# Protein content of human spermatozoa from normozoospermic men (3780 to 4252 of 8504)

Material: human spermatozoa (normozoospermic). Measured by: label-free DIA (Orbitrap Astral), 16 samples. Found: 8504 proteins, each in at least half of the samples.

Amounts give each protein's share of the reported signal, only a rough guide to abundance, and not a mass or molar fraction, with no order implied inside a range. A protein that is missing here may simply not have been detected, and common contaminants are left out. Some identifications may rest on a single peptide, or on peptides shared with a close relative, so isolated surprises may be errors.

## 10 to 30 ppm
- AADAT, Kynurenine/alpha-aminoadipate aminotransferase, mitochondrial
- AARS2, Alanine--tRNA ligase, mitochondrial
- ABCA5, Cholesterol transporter ABCA5
- ABR, Active breakpoint cluster region-related protein
- ABRACL, Costars family protein ABRACL
- ACBD3, Golgi resident protein GCP60
- ACOT1, Acyl-coenzyme A thioesterase 1
- ADAD1, Adenosine deaminase domain-containing protein 1
- ADPRM, Manganese-dependent ADP-ribose/CDP-alcohol diphosphatase
- AGO1, Protein argonaute-1
- AGTRAP, Type-1 angiotensin II receptor-associated protein
- AK3, GTP:AMP phosphotransferase AK3, mitochondrial
- AK4, Adenylate kinase 4, mitochondrial
- AKR7A3, Aldo-keto reductase family 7 member A3
- AKT1, RAC-alpha serine/threonine-protein kinase
- AKT2, RAC-beta serine/threonine-protein kinase
- ALDH18A1, Delta-1-pyrroline-5-carboxylate synthase
- ALG11, GDP-Man:Man(3)GlcNAc(2)-PP-Dol alpha-1,2-mannosyltransferase
- AMPD2, AMP deaminase 2
- ANKS1A, Ankyrin repeat and SAM domain-containing protein 1A
- APAF1, Apoptotic protease-activating factor 1
- APEX1, DNA repair nuclease/redox regulator APEX1
- AQP11, Aquaporin-11
- ARFGAP1, ADP-ribosylation factor GTPase-activating protein 1
- ARFGAP3, ADP-ribosylation factor GTPase-activating protein 3
- ARIH2, E3 ubiquitin-protein ligase ARIH2
- ARL6IP1, ADP-ribosylation factor-like protein 6-interacting protein 1
- ARL6IP5, PRA1 family protein 3
- ARMH3, Armadillo-like helical domain-containing protein 3
- ASPSCR1, Tether containing UBX domain for GLUT4
- ATG13, Autophagy-related protein 13
- ATG16L1, Autophagy-related protein 16-1
- ATL2, Atlastin-2
- ATP2C1, Calcium-transporting ATPase type 2C member 1
- ATXN7L3B, Ataxin-7-like protein 3B
- B4GALT1, Beta-1,4-galactosyltransferase 1
- BABAM1, BRISC and BRCA1-A complex member 1
- BCAN, Brevican core protein
- BCORL1, BCL-6 corepressor-like protein 1
- BICD2, Protein bicaudal D homolog 2
- BLTP3B, Bridge-like lipid transfer protein family member 3B
- BRCC3, Lys-63-specific deubiquitinase BRCC36
- BROX, BRO1 domain-containing protein BROX
- C5AR1, C5a anaphylatoxin chemotactic receptor 1
- CACNA2D1, Voltage-dependent calcium channel subunit alpha-2/delta-1
- CADM1, Cell adhesion molecule 1
- CAPN7, Calpain-7
- CARTPT, Cocaine- and amphetamine-regulated transcript protein
- CASP3, Caspase-3
- CASP8, Caspase-8
- CASP9, Caspase-9
- CATSPER4, Cation channel sperm-associated protein 4
- CCAR2, Cell cycle and apoptosis regulator protein 2
- CCDC134, Coiled-coil domain-containing protein 134
- CCDC144CP, Putative coiled-coil domain-containing protein 144C
- CCDC178, Coiled-coil domain-containing protein 178
- CCDC6, Coiled-coil domain-containing protein 6
- CCDC62, Coiled-coil domain-containing protein 62
- CCDC88B, Coiled-coil domain-containing protein 88B
- CCN3, CCN family member 3
- CD14, Monocyte differentiation antigen CD14
- CDC16, Cell division cycle protein 16 homolog
- CDK1, Cyclin-dependent kinase 1
- CDK11B, Cyclin-dependent kinase 11B
- CDK2, Cyclin-dependent kinase 2
- CEP170, Centrosomal protein of 170 kDa
- CEP192, Centrosomal protein of 192 kDa
- CEPT1, Choline/ethanolaminephosphotransferase 1
- CES5A, Carboxylesterase 5A
- CFAP36, Cilia- and flagella-associated protein 36
- CHMP4A, Charged multivesicular body protein 4a
- CHMP5, Charged multivesicular body protein 5
- CHMP6, Charged multivesicular body protein 6
- CLASP1, CLIP-associating protein 1
- CLCC1, Chloride channel CLIC-like protein 1
- CLDN3, Claudin-3
- CLUH, Clustered mitochondria protein homolog
- CNBD1, Cyclic nucleotide-binding domain-containing protein 1
- CNNM4, Metal transporter CNNM4
- CNOT11, CCR4-NOT transcription complex subunit 11
- CNTN2, Contactin-2
- CNTNAP2, Contactin-associated protein-like 2
- COG1, Conserved oligomeric Golgi complex subunit 1
- COL12A1, Collagen alpha-1(XII) chain
- COLEC12, Collectin-12
- COMMD2, COMM domain-containing protein 2
- COMMD3, COMM domain-containing protein 3
- CPAMD8, C3 and PZP-like alpha-2-macroglobulin domain-containing protein 8
- CPS1, Carbamoyl-phosphate synthase [ammonia], mitochondrial
- CRADD, Death domain-containing protein CRADD
- CSAD, Cysteine sulfinic acid decarboxylase
- CSRP1, Cysteine and glycine-rich protein 1
- CST4, Cystatin-S
- CSTF3, Cleavage stimulation factor subunit 3
- CTAGE8/CTAGE4, cTAGE family member 8
- CTBS, Di-N-acetylchitobiase
- CTNND1, Catenin delta-1
- CTSC, Dipeptidyl peptidase 1
- CTSL, Procathepsin L
- CYB5R1, NADH-cytochrome b5 reductase 1
- CYBA, Cytochrome b-245 light chain
- CYBC1, Cytochrome b-245 chaperone 1
- CYP4F2, Cytochrome P450 4F2
- CYRIB, CYFIP-related Rac1 interactor B
- DBNL, Drebrin-like protein
- DDRGK1, DDRGK domain-containing protein 1
- DDX21, Nucleolar RNA helicase 2
- DDX54, ATP-dependent RNA helicase DDX54
- DDX60, Probable ATP-dependent RNA helicase DDX60
- DEFB127, Beta-defensin 127
- DEFB132, Beta-defensin 132
- DENND2D, DENN domain-containing protein 2D
- DHCR24, Delta(24)-sterol reductase
- DHTKD1, 2-oxoadipate dehydrogenase complex component E1
- DHX15, ATP-dependent RNA helicase DHX15
- DHX57, Putative ATP-dependent RNA helicase DHX57
- DLGAP4, Disks large-associated protein 4
- DMD, Dystrophin
- DNAAF19, Dynein axonemal assembly factor 19
- DNAJB2, DnaJ homolog subfamily B member 2
- DNAJB4, DnaJ homolog subfamily B member 4
- DNAJB9, DnaJ homolog subfamily B member 9
- DNAJC7, DnaJ homolog subfamily C member 7
- DNASE1L1, Deoxyribonuclease-1-like 1
- DNHD1, Dynein heavy chain domain-containing protein 1
- DOCK1, Dedicator of cytokinesis protein 1
- DPAGT1, UDP-N-acetylglucosamine--dolichyl-phosphate N-acetylglucosaminephosphotransferase
- DUOX1, Dual oxidase 1
- DUSP13B, Dual specificity protein phosphatase 13B
- DUSP15, Dual specificity protein phosphatase 15
- DUSP23, Dual specificity protein phosphatase 23
- DYNC2I1, Cytoplasmic dynein 2 intermediate chain 1
- DYNC2I2, Cytoplasmic dynein 2 intermediate chain 2
- EARS2, Nondiscriminating glutamyl-tRNA synthetase EARS2, mitochondrial
- ECHDC1, Ethylmalonyl-CoA decarboxylase
- EFEMP2, EGF-containing fibulin-like extracellular matrix protein 2
- EFHD2, EF-hand domain-containing protein D2
- EIF2AK2, Interferon-induced, double-stranded RNA-activated protein kinase
- EIF2AK4, eIF-2-alpha kinase GCN2
- ELOVL1, Very long chain fatty acid elongase 1
- ELP6, Elongator complex protein 6
- ENPP4, Bis(5'-adenosyl)-triphosphatase ENPP4
- ERICH3, Glutamate-rich protein 3
- EVI5L, EVI5-like protein
- EXOG, Nuclease EXOG, mitochondrial
- EXOSC4, Exosome complex component RRP41
- FAM186B, Protein FAM186B
- FAM187A, Ig-like V-type domain-containing protein FAM187A
- FBXO24, F-box only protein 24
- FBXW5, F-box/WD repeat-containing protein 5
- FER1L5, Fer-1-like protein 5
- FHIP2A, FHF complex subunit HOOK interacting protein 2A
- FITM2, Acyl-coenzyme A diphosphatase FITM2
- FKBP3, Peptidyl-prolyl cis-trans isomerase FKBP3
- FMOD, Fibromodulin
- FN3KRP, Ketosamine-3-kinase
- FRYL, Protein furry homolog-like
- FSD1, Fibronectin type III and SPRY domain-containing protein 1
- GAS1, Growth arrest-specific protein 1
- GCNT2, N-acetyllactosaminide beta-1,6-N-acetylglucosaminyl-transferase
- GEMIN2, Gem-associated protein 2
- GFM1, Elongation factor G, mitochondrial
- GFM2, Ribosome-releasing factor 2, mitochondrial
- GGA1, ADP-ribosylation factor-binding protein GGA1
- GGACT, Gamma-glutamylaminecyclotransferase
- GID8, Glucose-induced degradation protein 8 homolog
- GM2A, Ganglioside GM2 activator
- GMFG, Glia maturation factor gamma
- GNAQ, Guanine nucleotide-binding protein G(q) subunit alpha
- GNL3, Guanine nucleotide-binding protein-like 3
- GNPDA2, Glucosamine-6-phosphate deaminase 2
- GOLGA6L10/GOLGA6L19, Golgin subfamily A member 6-like protein 10
- GOLGA8IP, Putative golgin subfamily A member 8I
- GOSR1, Golgi SNAP receptor complex member 1
- GOT1L1, Putative aspartate aminotransferase, cytoplasmic 2
- GPR107, Protein GPR107
- GTSF1L, Gametocyte-specific factor 1-like
- GULP1, PTB domain-containing engulfment adapter protein 1
- GXYLT1, Glucoside xylosyltransferase 1
- H6PD, GDH/6PGL endoplasmic bifunctional protein
- HARS2, Histidine--tRNA ligase, mitochondrial
- HDAC1, Histone deacetylase 1
- HELZ2, 3'-5' exoribonuclease HELZ2
- HERC1, Probable E3 ubiquitin-protein ligase HERC1
- HERPUD2, Homocysteine-responsive endoplasmic reticulum-resident ubiquitin-like domain member 2 protein
- HLA-H, Putative HLA class I histocompatibility antigen, alpha chain H
- HMGCS2, Hydroxymethylglutaryl-CoA synthase, mitochondrial
- HNRNPUL1, Heterogeneous nuclear ribonucleoprotein U-like protein 1
- HSBP1, Heat shock factor-binding protein 1
- HTT, Huntingtin
- IFIT5, Interferon-induced protein with tetratricopeptide repeats 5
- IFITM1, Interferon-induced transmembrane protein 1
- IFT43, Intraflagellar transport protein 43 homolog
- IGF2R, Cation-independent mannose-6-phosphate receptor
- IKBKB, Inhibitor of nuclear factor kappa-B kinase subunit beta
- ILF2, Interleukin enhancer-binding factor 2
- INPP5F, Phosphatidylinositide phosphatase SAC2
- INTS1, Integrator complex subunit 1
- IQCH, IQ domain-containing protein H
- IQSEC1, IQ motif and SEC7 domain-containing protein 1
- IRAK4, Interleukin-1 receptor-associated kinase 4
- ISLR2, Immunoglobulin superfamily containing leucine-rich repeat protein 2
- ITFG1, T-cell immunomodulatory protein
- ITLN1, Intelectin-1
- KDELR1, ER lumen protein-retaining receptor 1
- KDSR, 3-ketodihydrosphingosine reductase
- KHDRBS1, KH domain-containing, RNA-binding, signal transduction-associated protein 1
- KLHL25, Kelch-like protein 25
- KLK11, Kallikrein-11
- KXD1, KxDL motif-containing protein 1
- LAMTOR3, Ragulator complex protein LAMTOR3
- LCLAT1, Lysocardiolipin acyltransferase 1
- LDAH, Lipid droplet-associated hydrolase
- LEMD1, LEM domain-containing protein 1
- LEPROTL1, Leptin receptor overlapping transcript-like 1
- LIMD1, LIM domain-containing protein 1
- LITAF, Lipopolysaccharide-induced tumor necrosis factor-alpha factor
- LNPEP, Leucyl-cystinyl aminopeptidase
- LPIN2, Phosphatidate phosphatase LPIN2
- LRRIQ3, Leucine-rich repeat and IQ domain-containing protein 3
- LSM12, Protein LSM12
- LSR, Lipolysis-stimulated lipoprotein receptor
- LTN1, E3 ubiquitin-protein ligase listerin
- LYRM1, LYR motif-containing protein 1
- LYZ, Lysozyme C
- MACROD1, ADP-ribose glycohydrolase MACROD1
- MAP1S, Microtubule-associated protein 1S
- MAP2K3, Dual specificity mitogen-activated protein kinase kinase 3
- MAT1A, S-adenosylmethionine synthase isoform type-1
- MED24, Mediator of RNA polymerase II transcription subunit 24
- METRN, Meteorin
- MEX3D, RNA-binding protein MEX3D
- MFAP3L, Microfibrillar-associated protein 3-like
- MIX23, Protein MIX23
- MKKS, Molecular chaperone MKKS
- MORN2, MORN repeat-containing protein 2
- MRPS7, Small ribosomal subunit protein uS7m
- MTDH, Protein LYRIC
- MTMR6, Phosphatidylinositol-3,5-bisphosphate 3-phosphatase MTMR6
- N4BP1, NEDD4-binding protein 1
- NAA16, N-alpha-acetyltransferase 16, NatA auxiliary subunit
- NAA35, N-alpha-acetyltransferase 35, NatC auxiliary subunit
- NBPF10, NBPF family member NBPF10
- NCBP1, Nuclear cap-binding protein subunit 1
- NEK1, Serine/threonine-protein kinase Nek1
- NEMF, Ribosome quality control complex subunit NEMF
- NMD3, 60S ribosomal export protein NMD3
- NOXRED1, NADP-dependent oxidoreductase domain-containing protein 1
- NPAT, Protein NPAT
- NPIPA7/NPIPA8, Nuclear pore complex-interacting protein family member A7
- NPIPB15, Nuclear pore complex-interacting protein family member B15
- NPRL3, GATOR1 complex protein NPRL3
- NRAS, GTPase NRas
- NTN4, Netrin-4
- NUDT16, U8 snoRNA-decapping enzyme
- NUDT16L1, Tudor-interacting repair regulator protein
- NUDT9, ADP-ribose pyrophosphatase, mitochondrial
- NUPR2, Nuclear protein 2
- NXN, Nucleoredoxin
- OAF, Out at first protein homolog
- OAS2, 2'-5'-oligoadenylate synthase 2
- OFD1, Centriole and centriolar satellite protein OFD1
- OLFM2, Noelin-2
- OPTN, Optineurin
- OSGEPL1, tRNA N6-adenosine threonylcarbamoyltransferase, mitochondrial
- PACS1, Phosphofurin acidic cluster sorting protein 1
- PAK2, Serine/threonine-protein kinase PAK 2
- PAK4, Serine/threonine-protein kinase PAK 4
- PAQR3, Progestin and adipoQ receptor family member 3
- PARVB, Beta-parvin
- PCCA, Propionyl-CoA carboxylase alpha chain, mitochondrial
- PCID2, PCI domain-containing protein 2
- PCTP, Phosphatidylcholine transfer protein
- PDE1A, Dual specificity calcium/calmodulin-dependent 3',5'-cyclic nucleotide phosphodiesterase 1A
- PDE2A, cGMP-dependent 3',5'-cyclic phosphodiesterase
- PEDS1, Plasmanylethanolamine desaturase 1
- PEF1, Peflin
- PEX13, Peroxisomal membrane protein PEX13
- PEX19, Peroxisomal biogenesis factor 19
- PFDN5, Prefoldin subunit 5
- PGAP2, Acyltransferase PGAP2
- PGM2L1, Glucose 1,6-bisphosphate synthase
- PHLDB3, Pleckstrin homology-like domain family B member 3
- PI4K2A, Phosphatidylinositol 4-kinase type 2-alpha
- PIGV, GPI alpha-1,6-mannosyltransferase 2
- PIK3C3, Phosphatidylinositol 3-kinase catalytic subunit type 3
- PKLR, Pyruvate kinase PKLR
- PLD3, 5'-3' exonuclease PLD3
- PNPLA7, Patatin-like phospholipase domain-containing protein 7
- PNPLA8, Calcium-independent phospholipase A2-gamma
- POLDIP2, Polymerase delta-interacting protein 2
- POLR2A, DNA-directed RNA polymerase II subunit RPB1
- PPCDC, Phosphopantothenoylcysteine decarboxylase
- PPIH, Peptidyl-prolyl cis-trans isomerase H
- PPIP5K2, Inositol hexakisphosphate and diphosphoinositol-pentakisphosphate kinase 2
- PPP1R13L, RelA-associated inhibitor
- PPP1R3D, Protein phosphatase 1 regulatory subunit 3D
- PPP3R1, Calcineurin subunit B type 1
- PREX1, Phosphatidylinositol 3,4,5-trisphosphate-dependent Rac exchanger 1 protein
- PRKCB, Protein kinase C beta type
- PRKCZ, Protein kinase C zeta type
- PRKD1, Serine/threonine-protein kinase D1
- PRSS38, Serine protease 38
- PSME3, Proteasome activator complex subunit 3
- PSPH, Phosphoserine phosphatase
- PTEN, Phosphatidylinositol 3,4,5-trisphosphate 3-phosphatase and dual-specificity protein phosphatase PTEN
- PTER, N-acetyltaurine hydrolase
- PTGES2, Prostaglandin E synthase 2
- PTK2B, Protein-tyrosine kinase 2-beta
- PTP4A2, Protein tyrosine phosphatase type IVA 2
- PTPRJ, Receptor-type tyrosine-protein phosphatase eta
- PTTG1IP2, PTTG1IP family member 2
- Q6ZSR9, Uncharacterized protein FLJ45252
- QPCT, Glutaminyl-peptide cyclotransferase
- RAB3B, Ras-related protein Rab-3B
- RAB3IP, Rab-3A-interacting protein
- RAB6A, Ras-related protein Rab-6A
- RAB9A, Ras-related protein Rab-9A
- RAC3, Ras-related C3 botulinum toxin substrate 3
- RALGAPA2, Ral GTPase-activating protein subunit alpha-2
- RALGPS1, Ras-specific guanine nucleotide-releasing factor RalGPS1
- RARRES1, Retinoic acid receptor responder protein 1
- RARS2, Probable arginine--tRNA ligase, mitochondrial
- RASA1, Ras GTPase-activating protein 1
- RBCK1, RanBP-type and C3HC4-type zinc finger-containing protein 1
- RDH16, Retinol dehydrogenase 16
- RFX4, Transcription factor RFX4
- RGL2, Ral guanine nucleotide dissociation stimulator-like 2
- RGSL1, Regulator of G-protein signaling protein-like
- RHBDD3, Rhomboid domain-containing protein 3
- RHCG, Ammonium transporter Rh type C
- RHOB, Rho-related GTP-binding protein RhoB
- RHOT2, Mitochondrial Rho GTPase 2
- RIMBP3, RIMS-binding protein 3A
- RINT1, RAD50-interacting protein 1
- RNF17, RING finger protein 17
- RNF170, E3 ubiquitin-protein ligase RNF170
- RPAP1, RNA polymerase II-associated protein 1
- RPE, Ribulose-phosphate 3-epimerase
- RPIA, Ribose-5-phosphate isomerase
- RPS6KA4, Ribosomal protein S6 kinase alpha-4
- RPTOR, Regulatory-associated protein of mTOR
- RSU1, Ras suppressor protein 1
- RTL8C, Retrotransposon Gag-like protein 8C
- RWDD1, RWD domain-containing protein 1
- SARAF, Store-operated calcium entry-associated regulatory factor
- SAT2, Thialysine N-epsilon-acetyltransferase
- SCAMP1, Secretory carrier-associated membrane protein 1
- SCUBE2, Signal peptide, CUB and EGF-like domain-containing protein 2
- SDK1, Protein sidekick-1
- SEC24B, Protein transport protein Sec24B
- SELENOO, Protein adenylyltransferase SelO, mitochondrial
- SEPHS2, Selenide, water dikinase 2
- SEPSECS, O-phosphoseryl-tRNA(Sec) selenium transferase
- SERPINB5, Serpin B5
- SETD3, Actin-histidine N-methyltransferase
- SFXN4, Sideroflexin-4
- SGSM3, Small G protein signaling modulator 3
- SH2D4A, SH2 domain-containing protein 4A
- SH3PXD2B, SH3 and PX domain-containing protein 2B
- SHH, Sonic hedgehog protein
- SHPK, Sedoheptulokinase
- SHROOM2, Protein Shroom2
- SIDT1, SID1 transmembrane family member 1
- SIDT2, SID1 transmembrane family member 2
- SIK2, Serine/threonine-protein kinase SIK2
- SIRT3, NAD-dependent protein deacetylase sirtuin-3, mitochondrial
- SLC25A25, Mitochondrial adenyl nucleotide antiporter SLC25A25
- SLC25A46, Mitochondrial outer membrane protein SLC25A46
- SLC35B4, Nucleotide sugar transporter SLC35B4
- SLC39A2, Zinc transporter ZIP2
- SLC45A3, Solute carrier family 45 member 3
- SLIT1, Slit homolog 1 protein
- SLK, STE20-like serine/threonine-protein kinase
- SMAD1, Mothers against decapentaplegic homolog 1
- SMC3, Structural maintenance of chromosomes protein 3
- SMCR8, Guanine nucleotide exchange protein SMCR8
- SMN1, Survival motor neuron protein
- SMPDL3B, Acid sphingomyelinase-like phosphodiesterase 3b
- SMYD5, Protein-lysine N-trimethyltransferase SMYD5
- SNRPB/SNRPN, Small nuclear ribonucleoprotein-associated proteins B and B'
- SNX4, Sorting nexin-4
- SOAT1, Sterol O-acyltransferase 1
- SPATA45, Spermatogenesis-associated protein 45
- SPATS1, Spermatogenesis-associated serine-rich protein 1
- SPG7, Mitochondrial inner membrane m-AAA protease component paraplegin
- SPON2, Spondin-2
- STEAP2, Metalloreductase STEAP2
- STIM1, Stromal interaction molecule 1
- STK38L, Serine/threonine-protein kinase 38-like
- STON1, Stonin-1
- STPG3, Protein STPG3
- STRIP1, Striatin-interacting protein 1
- STXBP5, Syntaxin-binding protein 5
- STXBP6, Syntaxin-binding protein 6
- SUGCT, Succinyl-CoA:glutarate CoA-transferase
- SULF2, Extracellular sulfatase Sulf-2
- SWAP70, Switch-associated protein 70
- SYT5, Synaptotagmin-5
- TACO1, Translational activator of cytochrome c oxidase 1
- TARS2, Threonine--tRNA ligase, mitochondrial
- TBC1D13, TBC1 domain family member 13
- TBC1D16, TBC1 domain family member 16
- TBC1D20, TBC1 domain family member 20
- TBC1D31, TBC1 domain family member 31
- TBCA, Tubulin-specific chaperone A
- TC2N, Tandem C2 domains nuclear protein
- TCN1, Transcobalamin-1
- TCTN1, Tectonic-1
- TDRKH, Tudor and KH domain-containing protein
- TEX38, Testis-expressed protein 38
- TFPI2, Tissue factor pathway inhibitor 2
- TIMM10, Mitochondrial import inner membrane translocase subunit Tim10
- TM7SF2, Delta(14)-sterol reductase TM7SF2
- TMEM135, Transmembrane protein 135
- TMEM160, Transmembrane protein 160
- TMEM168, Transmembrane protein 168
- TMEM17, Transmembrane protein 17
- TMEM263, Transmembrane protein 263
- TMEM270, Transmembrane protein 270
- TMEM30B, Cell cycle control protein 50B
- TMEM41A, Transmembrane protein 41A
- TMUB2, Transmembrane and ubiquitin-like domain-containing protein 2
- TNFAIP6, Tumor necrosis factor-inducible gene 6 protein
- TNFSF13, Tumor necrosis factor ligand superfamily member 13
- TNKS, Poly [ADP-ribose] polymerase tankyrase-1
- TOM1L1, TOM1-like protein 1
- TOMM20, Mitochondrial import receptor subunit TOM20 homolog
- TOMM40L, Mitochondrial import receptor subunit TOM40B
- TOR1A, Torsin-1A
- TOR2A, Torsin-2A
- TPD52L1, Tumor protein D53
- TPPP2, Tubulin polymerization-promoting protein family member 2
- TPRKB, EKC/KEOPS complex subunit TPRKB
- TPST1, Protein-tyrosine sulfotransferase 1
- TRAFD1, TRAF-type zinc finger domain-containing protein 1
- TRAM2, Translocating chain-associated membrane protein 2
- TRAPPC11, Trafficking protein particle complex subunit 11
- TRIM24, Transcription intermediary factor 1-alpha
- TRIM65, E3 ubiquitin-protein ligase TRIM65
- TSC22D1, TSC22 domain family protein 1
- TSC22D3, TSC22 domain family protein 3
- TSPAN3, Tetraspanin-3
- TTC16, Tetratricopeptide repeat protein 16
- TUBAL3, Tubulin alpha chain-like 3
- TUBB2B, Tubulin beta-2B chain
- TXNDC16, Thioredoxin domain-containing protein 16
- UBE2B, Ubiquitin-conjugating enzyme E2 B
- UBE4B, Ubiquitin conjugation factor E4 B
- UFM1, Ubiquitin-fold modifier 1
- UPF2, Regulator of nonsense transcripts 2
- USP10, Ubiquitin carboxyl-terminal hydrolase 10
- USP32, Ubiquitin carboxyl-terminal hydrolase 32
- USP8, Ubiquitin carboxyl-terminal hydrolase 8
- VAMP8, Vesicle-associated membrane protein 8
- VBP1, Prefoldin subunit 3
- VILL, Villin-like protein
- VMP1, Vacuole membrane protein 1
- VPS33B, Vacuolar protein sorting-associated protein 33B
- VPS51, Vacuolar protein sorting-associated protein 51 homolog
- VTI1B, Vesicle transport through interaction with t-SNAREs homolog 1B
- VWA5A, von Willebrand factor A domain-containing protein 5A
- WDR41, WD repeat-containing protein 41
- WDR91, WD repeat-containing protein 91
- WDTC1, WD and tetratricopeptide repeats protein 1
- WFDC13, WAP four-disulfide core domain protein 13
- WWC3, Protein WWC3
- YIPF1, Protein YIPF1
- YJEFN3, YjeF N-terminal domain-containing protein 3
- ZC3HAV1, Zinc finger CCCH-type antiviral protein 1
- ZDHHC19, Palmitoyltransferase ZDHHC19
- ZNRF4, E3 ubiquitin-protein ligase ZNRF4
- ZRANB2, Zinc finger Ran-binding domain-containing protein 2